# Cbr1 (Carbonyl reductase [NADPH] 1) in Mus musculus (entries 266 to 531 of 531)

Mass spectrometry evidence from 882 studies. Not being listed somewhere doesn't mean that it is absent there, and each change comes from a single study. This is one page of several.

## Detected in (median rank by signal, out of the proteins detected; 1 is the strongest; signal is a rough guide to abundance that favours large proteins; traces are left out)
pancreatic ductal adenocarcinoma xenograft (Homo sapiens with Mus musculus) — no. 980 of 2800 (1 study)
Neuro-2a cells — no. 1300 of 5200 (4 studies, 760 to 1900)
B16 cells — no. 1400 of 5600 (1 study)
small mesenteric artery — no. 620 of 1100 (1 study)
nucleus pulposus — no. 1200 of 4300 (1 study)
Th17 cells — no. 1300 of 4600 (2 studies, 1200 to 1300)
saliva — no. 1000 of 2700 (1 study)
back skin dermis — no. 840 of 1900 (1 study)
granulosa cells — no. 1100 of 3200 (1 study)
immortalized bone marrow-derived macrophages — no. 1200 of 3900 (4 studies, 800 to 2500)
lung endothelial cells — no. 590 of 900 (1 study)
muscle stem cells — no. 1500 of 5900 (2 studies, 500 to 2500)
T-cell blasts — no. 1300 of 4100 (1 study)
cerebrospinal fluid — no. 870 of 1900 (4 studies, 430 to 1100)
flexor digitorum brevis muscle — no. 820 of 1700 (1 study)
Hepa 1-6 cells — no. 1600 of 6100 (2 studies, 1300 to 1900)
γδT17 cells — no. 1600 of 6100 (1 study)
embryonic fibroblasts — no. 1500 of 5000 (23 studies, middle half 1100 to 2000)
cortical GFP-negative cells — no. 1300 of 3900 (2 studies, 1200 to 1400)
synovial fluid — no. 940 of 2000 (1 study)
lymph node fibroblastic reticular cells — no. 1100 of 2800 (1 study)
cytotoxic T cells — no. 1800 of 6600 (5 studies, 1500 to 2000)
bone marrow pro/pre-B cells — no. 1400 of 4200 (1 study)
LLC cells — no. 1600 of 5500 (1 study)
NCU10K cells — no. 1300 of 3600 (1 study)
C2C12 myotubes — no. 1400 of 3700 (4 studies, 430 to 2800)
J774A.1 cells — no. 1700 of 5900 (1 study)
activated splenocytes — no. 1600 of 5000 (1 study)
activated T cells — no. 1100 of 2300 (1 study)
superior mesenteric artery — no. 1100 of 2400 (1 study)
skeletal muscle fibers — no. 1000 of 1800 (1 study)
B cells — no. 1900 of 6000 (3 studies, 730 to 4200)
hepatoma cells — no. 2400 of 8600 (1 study)
fibroblasts — no. 2100 of 6400 (2 studies, 1800 to 2400)
lung adenocarcinoma cells — no. 2000 of 5500 (1 study)
primary myoblasts — no. 1900 of 5000 (2 studies, 1200 to 2600)
leukemia stem cells — no. 2100 of 6100 (2 studies, 1700 to 2400)
natural killer cells — no. 1800 of 4600 (2 studies, 980 to 2600)
lung neutrophils — no. 1700 of 4000 (2 studies, 1700 to 1800)
Hoxb8 progenitor cells — no. 1900 of 4800 (1 study)
cardiac endothelial cells — no. 1300 of 2100 (1 study)
induced regulatory T cells — no. 1700 of 3800 (1 study)
iKras PDAC cells — no. 2000 of 5100 (1 study)
AML cells — no. 2100 of 5600 (1 study)
Th2 cells — no. 2400 of 7200 (2 studies, 1900 to 2900)
pulmonary artery smooth muscle cells — no. 1300 of 2200 (1 study)
MPC3 cells — no. 1400 of 2500 (1 study)
C2C12 myoblasts — no. 1200 of 1700 (1 study)
blood myeloid cells — no. 2200 of 6000 (1 study)
lineage-negative bone marrow cells — no. 1800 of 4000 (1 study)
spinal cord macrophages — no. 2800 of 8400 (1 study)
Hoxb8-FL cells — no. 1600 of 2600 (1 study)
macrophages — no. 2300 of 5500 (2 studies, 1900 to 2700)
fetal liver HSPCs — no. 2000 of 3800 (1 study)
Hoxb8-derived neutrophils — no. 2200 of 3900 (1 study)
aortic root — no. 1700 of 2400 (1 study)
osteoclasts — no. 2000 of 3400 (1 study)
IMG microglial cells — no. 3200 of 7700 (2 studies, 3200 to 3300)
mammary xenograft tumor (Homo sapiens with Mus musculus) — no. 3400 of 8100 (1 study)
Pfa1 cells — no. 2400 of 4100 (1 study)
B16-F10 cells — no. 3200 of 7400 (1 study)
bone marrow neutrophils — no. 2600 of 4200 (1 study)
hematopoietic progenitor cells — no. 3200 of 6600 (1 study)
bone marrow inflammatory monocytes — no. 3300 of 6700 (1 study)
MutuDC cells — no. 3200 of 6400 (1 study)
KPK cells — no. 2600 of 3700 (1 study)
liver-recruited macrophages — no. 3100 of 4600 (1 study)

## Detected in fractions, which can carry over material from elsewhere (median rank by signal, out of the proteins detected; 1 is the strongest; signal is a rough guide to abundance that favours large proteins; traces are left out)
kidney, nuclear extract — no. 39 of 7200 (1 study)
liver, post-nuclear supernatant — no. 75 of 3800 (1 study)
mesothelial cells, cytosol — no. 110 of 4200 (1 study)
liver, nuclear extract — no. 140 of 6500 (1 study)
kidney, extracted fraction — no. 120 of 2300 (1 study)
lung, nuclear extract — no. 280 of 7400 (1 study)
hippocampus, cytosol — no. 290 of 7800 (1 study)
liver, extracellular matrix — no. 180 of 2800 (1 study)
cerebral cortex, cytosol — no. 330 of 8200 (1 study)
cortical neuron neurites, neurites — no. 250 of 4500 (1 study)
liver, cytoplasm — no. 320 of 6600 (1 study)
gastrocnemius muscle, soluble fraction — no. 290 of 4300 (1 study)
liver, membranes — no. 300 of 3500 (1 study)
brain, extracellular vesicles — no. 200 of 1500 (2 studies, 87 to 320)
lung, extracellular vesicles — no. 320 of 3600 (1 study)
hippocampus, soluble fraction — no. 210 of 1500 (1 study)
brain microvessels, microvascular fragments — no. 530 of 9100 (1 study)
intestinal organoids, mitochondria — no. 300 of 2700 (1 study)
stem cells, chromatin — no. 420 of 4300 (1 study)
hepatocytes, culture medium — no. 240 of 1400 (1 study)
cortical neuron soma, soma — no. 540 of 5800 (1 study)
cerebral cortex, synaptoneurosomes — no. 660 of 8600 (1 study)
lung, soluble fraction — no. 320 of 1900 (1 study)
cerebral cortex, synaptosomes — no. 660 of 8100 (1 study)
embryonic fibroblasts, cytoplasm — no. 340 of 2000 (1 study)
epiblast stem cells, chromatin — no. 490 of 4000 (1 study)
brown adipose tissue, mitochondria — no. 420 of 2900 (2 studies, 340 to 490)
primary hepatocytes, insoluble fraction — no. 360 of 2200 (1 study)
inferior colliculus, synaptosome-enriched P2 fraction — no. 550 of 4700 (1 study)
cortical cultures, culture medium (Mus musculus with Human alphaherpesvirus 1) — no. 410 of 2600 (1 study)
brain, mitochondria — no. 390 of 2400 (3 studies, 390 to 490)
cancer-associated fibroblasts, culture medium — no. 480 of 3400 (1 study)
pancreas, extracellular matrix-enriched fraction — no. 290 of 1200 (1 study)
frontal cortex, synaptosomes — no. 470 of 3000 (1 study)
kidney, mitochondria — no. 340 of 1600 (1 study)
skeletal muscle, soluble fraction — no. 500 of 3100 (1 study)
kidney tubular epithelial cells, mitochondria — no. 340 of 1400 (1 study)
reprogrammed hepatocytes, culture medium — no. 390 of 1700 (1 study)
brain, synaptoneurosomes — no. 620 of 4300 (1 study)
cultured cancer cell lines, extracellular vesicles — no. 350 of 1400 (1 study)
skeletal muscle, cytosol — no. 380 of 1500 (1 study)
synaptosomes — no. 470 of 2300 (2 studies, 440 to 500)
retina photoreceptor segments, photoreceptor segments — no. 540 of 3000 (1 study)
RAW264.7 cells, phagosomes — no. 520 of 2800 (1 study)
lung, insoluble fraction — no. 440 of 2000 (1 study)
striatum, synaptosomes — no. 910 of 7800 (1 study)
hippocampus, synaptosomes — no. 670 of 4000 (4 studies, 520 to 820)
embryonic stem cells, nucleus — no. 680 of 4200 (1 study)
brown adipocytes, mitochondria — no. 610 of 3200 (1 study)
striatum synaptosomes, synaptosomes — no. 540 of 2500 (1 study)
heart, membranes — no. 760 of 4900 (1 study)
astrocytes, culture medium — no. 640 of 3400 (1 study)
dental epithelium, nucleus — no. 500 of 2000 (1 study)
retina outer nuclear layer, outer nuclear layer — no. 630 of 3200 (1 study)
hippocampus, P2 membrane fraction — no. 610 of 2900 (1 study)
brain, synaptosomes — no. 500 of 1800 (1 study)
embryonic stem cells, cytosol — no. 680 of 3300 (1 study)
cortical cultures, culture medium — no. 600 of 2500 (1 study)
liver, mitochondria — no. 590 of 2400 (2 studies, 420 to 760)
heart, mitochondria — no. 560 of 2200 (2 studies, 250 to 880)
primary myoblasts, cytoplasm — no. 780 of 3800 (1 study)
hippocampus, FACS-sorted mossy fiber synaptosomes — no. 630 of 2400 (1 study)
C2C12 cells, cytoplasm — no. 1100 of 6900 (1 study)
brain, membranes — no. 780 of 3600 (3 studies, 200 to 1100)
MH-S cells, extracellular vesicles — no. 860 of 4300 (1 study)
retina, membranes — no. 880 of 4200 (1 study)
embryonic stem cells, chromatin — no. 1100 of 5700 (2 studies, 1000 to 1100)
striatum, synaptic membranes — no. 690 of 2400 (1 study)
pancreas, soluble fraction — no. 900 of 4000 (1 study)
small intestinal epithelial cells, cytosol — no. 1000 of 4900 (1 study)
brain and spinal cord, myelin — no. 960 of 4400 (1 study)
primary hepatocytes, culture medium — no. 780 of 2900 (1 study)
brain, synaptic vesicles — no. 820 of 3100 (1 study)
spinal cord, insoluble fraction — no. 930 of 3800 (1 study)
gonadal white adipocytes, culture medium — no. 1300 of 6900 (1 study)
mesothelial cells, membranes — no. 1300 of 6000 (1 study)
heart left ventricle, soluble fraction — no. 1000 of 3800 (1 study)
early differentiated embryonic stem cells, chromatin — no. 1200 of 4200 (1 study)
bone marrow neutrophils, neutrophil extracellular traps — no. 1200 of 4600 (1 study)
bone marrow, cytoplasm — no. 1700 of 7300 (1 study)

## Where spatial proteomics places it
cytosol — kidney, liver, tibialis anterior muscle, E14TG2a cells

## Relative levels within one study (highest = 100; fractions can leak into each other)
liver 100, brain 85, kidney 53
kidney 100, thymus 41, spleen 31, lung 13
microglia 100, cultured microglia 75, BV-2 cells 50
liver 100, brain 73, kidney 44
stomach 100, brain 51, heart 49, large intestine 47, down to bone marrow 15
dorsal spinal cord 100, sciatic nerve 74, dorsal root ganglion 48, paw skin 35
fractions of neural stem cells: cytosol 100, whole 45, nucleus 5
cone photoreceptors 100, rod photoreceptors 46, retina 39
fractions of 4T1 cells: small extracellular vesicles 100, large extracellular vesicles 63, blebbisomes 37, 2800 g pellet 35, down to motile vesicles 12

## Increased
secreted proteins in concentrated culture supernatant of mouse 9091 pancreatic cancer cells | trametinib plus nintedanib (3 days) vs untreated | 15× (n=3)
secreted proteins in concentrated culture supernatant of mouse 9091 pancreatic cancer cells | trametinib plus nintedanib (7 days) vs untreated | 20× (n=3)
splenic CD23+ B cells from mice, purified and stimulated in vitro | TLR9 ligand added vs none, in wild-type B cells stimulated with anti-IgM and anti-CD40 | 1.4× (n=4)
splenic CD23+ B cells from mice, purified and stimulated in vitro | TLR9 ligand added vs none, in Rock1 knockout B cells stimulated with anti-IgM and anti-CD40 | 1.4× (n=4)
blood plasma of haptoglobin-knockout mice | 5 days after Trypanosoma brucei brucei infection vs before infection, in haptoglobin-knockout mice | 2.5× (n=4)
brown adipose tissue of adult mice | germline Ucp1 knockout vs wild type | 1.5× (n=8)
C2C12 mouse myoblast cell lysates | Igf2 GGCT motif deletion vs wild type | 2.3×
cerebellum of adult mice | insulin glargine vs vehicle, in Atm knockout | 1.6× (n=3)
mouse embryonic fibroblasts and early iPSC colonies during reprogramming with Yamanaka factors | day 3 vs day 0 of reprogramming, CYLD-deficient | 1.9× (n=3)
mini-gut organoids grown from mouse Lgr5+ intestinal stem cells in Matrigel | differentiated enterocyte-like state (Wnt inhibition with IWP-2) vs crypt-like state (Wnt stimulation with CHIR99021) | 5.3× (n=3)
mini-gut organoids grown in Matrigel from mouse Lgr5+ intestinal stem cells | differentiated (Wnt inhibition, IWP-2) vs crypt-like (Wnt stimulation, CHIR99021) | 5.4× (n=3)
kidney of adult male C57Bl6 mice | 30% caloric restriction vs ad libitum feeding, both with vehicle | 1.9× (n=5)
kidney of C57BL/6J mice | 4 weeks vs 1 week of age | 2× (n=10)
kidney of male mice | methionine-deprived diet vs control diet, both after ischemia-reperfusion injury | 1.5× (n=3)
whole lenses of postnatal day 1 C57BL/6J mice vs whole lenses of embryonic day 15.5 C57BL/6J mice | postnatal day 1 vs embryonic day 15.5, wild type | 1.3× (n=3)
livers of 5-week-old HyD-LIR flox/flox mice | hepatocyte-specific HyD-LIR-Venus expression (Alb-Cre) vs HyD-LIR flox/flox control without Cre | 7.3×
liver of C57BL/6N-background mice | Apc/Smad4 intestinal cancer cachexia vs wild-type littermates, males | 1.5× (n=2)
liver of BALB/c nude mice | SEKI melanoma xenograft cachexia vs tumour-free controls, males | 1.3× (n=2)
liver of mice | Suox knockout vs wild type | 2.8× (n=5)
cytoplasmic fraction of livers from 3-month-old C57BL/6 mice | hepatocyte-specific Atg7 knockout vs control | 6.3×
cytoplasmic fraction of livers from 3-month-old C57BL/6 mice | hepatocyte Atg7 knockout with p62 S351A vs control | 4.2×
liver of mice | long-acting glucagon analogue vs vehicle, chow diet | 2.4× (n=4)
quiescent primary lung fibroblasts from mice, grown to confluence in culture | 450 mOsm/l medium vs 350 mOsm/l control, both at 37 °C | 1.3× (n=2)
cultured primary mouse mast cells | IgE and IL-33 vs untreated | 2.2× (n=4)
cultured primary mouse mast cells | IL-4 and IL-33 vs untreated | 1.5× (n=4)
cultured primary mouse mast cells | IgE, IL-4 and IL-33 vs untreated | 1.6× (n=4)
allograft tumors of mouse melanoma cells grown in C57BL/6 mice | Ndufs4 knockout vs non-targeting control | 1.9× (n=4)
mouse MH22a hepatoma cells | tirapazamine-resistant subline (kept in 5 µM tirapazamine) vs parental line | 1.6× (n=3)
small intestinal crypts of young mice | dietary restriction vs ad libitum feeding | 1.6× (n=4)

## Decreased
3T3-L1 adipocytes differentiated in culture | Lactobacillus reuteri lysate vs untreated, day 8 of differentiation | 1.6× (n=4)
primary B cells from mouse lymph nodes, activated in culture | LPS + IL-4 stimulation vs naive | 2.9× (n=3)
primary B cells from mouse lymph nodes | activated vs naive | 2.7× (n=3)
CD19+ B cells sorted from lymph nodes of adult C57BL/6 mice | LPS and IL-4 (24 h) vs naive | 2.4× (n=3)
B cells purified from lymph nodes of adult C57BL/6 mice | anti-CD40 (40 h) vs naive | 1.7× (n=3)
B cells purified from lymph nodes of adult C57BL/6 mice | anti-CD40 + IL-4 (40 h) vs naive | 3.2× (n=3)
B cells purified from lymph nodes of adult C57BL/6 mice | anti-IgM (40 h) vs naive | 2.6× (n=3)
B cells purified from lymph nodes of adult C57BL/6 mice | anti-IgM + anti-CD40 (40 h) vs naive | 3.4× (n=3); this study has 2 more such comparisons
blastocysts from C57BL/6J female x PWK/PhJ male mice, cultured in vitro from 8-cell embryos vs full-grown oocytes of C57BL/6J female mice | blastocyst vs full-grown oocyte | 1.5× (n=2)
blood plasma of C57BL/6 (Black) mice | 12 days after Trypanosoma brucei brucei infection vs before infection, in control Black mice | 2.5× (n=3)
sorted CD45-intermediate B220-intermediate IgM-negative pro- and pre-B cell precursors from bone marrow of mice | leukemia with heterozygous mutant IL7R vs control pro/pre-B cells | 2.3× (n=3)
bronchoalveolar lavage fluid of mice | LPS (48 h) vs unchallenged, wild type mice | 4.3×
bronchoalveolar lavage fluid of mice | LPS (48 h) vs unchallenged, mannose receptor knockout mice | 4.5×
primary CD4+ T cells from mice transduced with an empty vector | CD3/CD28 activation for 24 h vs non-stimulated, empty vector | 1.8× (n=4)
primary CD4+ T cells from mice transduced with an empty vector | CD3/CD28 activation for 48 h vs non-stimulated, empty vector | 2.2× (n=4)
CD8+ T cells from wild-type mice | CD3/CD28 stimulation for 48 h vs not stimulated, Foxk1 knockout | 4.5× (n=4)
EpCAM+ colonic epithelial cells sorted from distal colon of C57BL/6 mice | wild-type C. rodentium-attached cells (6 dpi) vs uninfected | 3.1× (n=3)
EpCAM+ colonic epithelial cells sorted from distal colon of C57BL/6 mice | CRM12 C. rodentium-attached cells (6 dpi) vs uninfected | 3.5× (n=3)
EpCAM+ colonic epithelial cells sorted from distal colon of C57BL/6 mice | C. rodentium-attached vs non-attached cells, CRM12 infection at 6 dpi | 1.4× (n=3)
mouse embryonic fibroblasts and early iPSC colonies during reprogramming with Yamanaka factors | CYLD-deficient vs wild-type, day 3 of reprogramming | 1.7× (n=3)
mouse embryonic fibroblasts and early iPSC colonies during reprogramming with Yamanaka factors | CYLD-deficient vs wild-type, day 4 of reprogramming | 1.9× (n=3)
immortalized mouse embryonic fibroblasts | Clpp knockout vs control, both with non-targeting siRNA | 1.5× (n=3)
immortalized mouse embryonic fibroblasts | Clpp knockout plus Lonp1 knockdown vs control | 1.7× (n=3)
epididymal visceral white adipose tissue of mice | 8 weeks high-fat diet vs 8 weeks regular chow | 1.7× (n=5)
epididymal visceral white adipose tissue of mice | 4 weeks high-fat diet then 4 weeks chow vs 8 weeks regular chow | 1.7× (n=5)
heart of young mice | cardiac-specific Cox10 knockout vs wild type | 1.4× (n=5)
Percoll-purified mitochondria from hearts of mice | Mterf4 knockout vs control | 2.3× (n=4)
Percoll-purified mitochondria from hearts of mice | Lrpprc knockout vs control at 7 weeks of age | 1.5× (n=4)
immortalized adult-derived mouse microglial (IMG) cells | Kdm5b knockout pool vs wild type | 2.5× (n=3)
immortalized adult-derived mouse microglial (IMG) cells | Kdm5b knockout pool vs wild type, both untreated | 2.2× (n=3)
immortalized adult-derived mouse microglial (IMG) cells | Kdm5b knockout pool vs wild type, both with 50 mM ethanol for 24 h | 2.1× (n=3)
immortalized adult-derived mouse microglial (IMG) cells | Kdm5b knockout pool vs wild type, both with interleukin-4 for 24 h | 1.9× (n=3)
immortalized adult-derived mouse microglial (IMG) cells | Kdm5b knockout pool vs wild type, both with LPS for 24 h | 2× (n=3)
inguinal white adipose tissue of adult male C57BL/6J mice | high-fat diet-induced obesity vs chow-fed control | 1.7× (n=5)
intestinal epithelial cells isolated from the colon of mice | wild-type Citrobacter rodentium infection vs uninfected | 2.1× (n=2)
kidney of mice with hepatocyte-specific Uox deletion and control mice | liver-specific Uox knockout vs control | 2.7× (n=6)
liver of adult male C57BL/6J mice | high-fat diet vs normal chow diet | 2.1× (n=2)
cytoplasmic fraction of livers from 3-month-old C57BL/6 mice | p62 T352A knock-in vs p62 wild type, both with hepatocyte Atg7 knockout | 8.1×
oocyte-like cells (mini-oocytes) induced in culture from mouse embryonic stem cells vs fully grown oocytes collected from ovaries of mice | 8F mini-oocytes (day 21) vs in vivo fully grown oocytes | 2× (n=3)
naive CD4+ T cells purified from spleens of mice | 24 h activation with anti-CD3/CD28 vs resting, young mice | 2.4× (n=3)
sorted blood reticulocytes of mice | Ube2h conditional knockout (Vav1-Cre) vs wild type | 1.3× (n=3)
sorted blood reticulocytes of mice | Maea conditional knockout (Vav1-Cre) vs wild type | 1.4× (n=2)
right ventricle of mice | Pkp2 conditional knockout vs control | 1.5× (n=5)
flow-sorted splenic CD4+ T cells from Plasmodium chabaudi-infected mice at day 6 of infection | activated (CD11a-positive) vs control (CD11a-negative) CD4+ T cells, in wild-type mice | 3.5× (n=3)
flow-sorted splenic CD4+ T cells from Plasmodium chabaudi-infected mice at day 6 of infection | activated (CD11a-positive) vs control (CD11a-negative) CD4+ T cells, in P2rx7 knockout mice | 4.5× (n=3)

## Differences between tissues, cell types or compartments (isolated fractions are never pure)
extracellular vesicles from mouse 4T1 breast cancer cells | MoVes vs small EVs | 7× lower (n=3)
extracellular vesicles from mouse 4T1 breast cancer cells | MoVes vs large EVs | 5.8× lower (n=3)
Mus musculus | abscess interface vs cortex, 10 days post infection | 7.3× lower (n=2)
Mus musculus brain | MDVs vs parental mitochondria, PINK1 wild-type | 4.4× lower (n=3)
Mus musculus | brain capillary fraction vs whole brain lysate | 5.7× lower (n=4)
Mus musculus | isolated brain endothelial cells vs full brain tissue | 1.7× lower (n=4)
Mus musculus | secretory progenitors and deep crypt secretory cells vs stem cells | 1.5× lower (n=3)
Mus musculus | dorsal spinal cord vs dorsal root ganglia | 2.1× higher (n=6)
Mus musculus | villi vs crypts, both pair-fed | 2.7× higher (n=7)
Mus musculus | kidney vs brain | 1.6× lower (n=2)
Mus musculus | kidney vs brain | 1.7× lower (n=2)
Mus musculus nuclear extract | kidney vs liver, ZT4 | 2.6× higher (n=3)
Mus musculus | abscess vs cortex, 4 days post infection | 3.2× lower (n=3)
Mus musculus | abscess vs cortex, 10 days post infection | 6.2× lower (n=2)
Mus musculus | Lgr5-high cells vs Lgr5-low cells | 1.8× lower (n=12)
hepatocytes sorted by CD73 and E-cadherin from mouse liver | lobule layer 8 vs lobule layer 1 | 1.8× higher (n=5)
Mus musculus | liver vs kidney | 1.3× higher (n=4)
Mus musculus liver | pericentric heterochromatin vs whole nuclei, liver | 37× lower (n=3)
Mus musculus | liver vs brain | 1.4× higher (n=2)
Mus musculus | lung vs kidney | 8.7× lower (n=3)
Mus musculus membranes | lung vs liver | 9.1× lower (n=3)
Mus musculus nuclear extract | lung vs liver, ZT10 | 4.2× lower (n=3)
mouse neural stem cells | nucleus vs whole cell input | 8.7× lower (n=4)
mouse neural stem cells | nucleus vs cytosol | 19× lower (n=4)
Mus musculus | sorted mast cells vs total peritoneal exudate cells | 1.9× higher (n=6)
Mus musculus T-cell blasts | exosomes vs parental cell lysate | 1.6× lower (n=3)
Mus musculus | telencephalon vs cerebellum | 1.6× higher (n=4)

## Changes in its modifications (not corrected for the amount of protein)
S3 phosphorylation (P48758): mouse 3T3-L1 adipocytes differentiated in culture | dexamethasone vs untreated, both insulin-stimulated | 3.3× higher (n=4)
S3 phosphorylation (P48758): mouse 3T3-L1 adipocytes differentiated in culture | dexamethasone vs untreated, both unstimulated | 3× higher (n=4)
S3 phosphorylation (P48758): liver of mice | long-acting glucagon analogue vs vehicle, chow diet | 3.5× higher (n=4)
S30 phosphorylation (P48758): mouse 3T3-L1 adipocytes differentiated in culture | dexamethasone vs untreated, both insulin-stimulated | 2.6× higher (n=4)
S30 phosphorylation (P48758): mouse 3T3-L1 adipocytes differentiated in culture | dexamethasone vs untreated, both unstimulated | 2.7× higher (n=4)
S30 phosphorylation (P48758): liver of mice | long-acting glucagon analogue vs vehicle, chow diet | 11× higher (n=4)
S30 phosphorylation (P48758): liver of mice | long-acting glucagon analogue vs vehicle, wild type on high-fat diet | 5.8× higher (n=4)
S56 phosphorylation (P48758): hippocampus of adult male C57BL/6N mice | pilocarpine-induced status epilepticus vs mock treatment, both 24 h after, diazepam given to both | 1.9× higher (n=4)